Title: APZ42_027032, Putative LIM and SH3 domain protein Lasp, Daphnia magna

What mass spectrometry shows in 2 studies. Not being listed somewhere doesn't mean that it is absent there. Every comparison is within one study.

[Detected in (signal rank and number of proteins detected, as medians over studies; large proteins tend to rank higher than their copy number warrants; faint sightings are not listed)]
- whole body; rank 920 of 4400 (1 study)
- whole organism; rank 820 of 2300 (1 study)
- gut; rank 1200 of 5000 (1 study)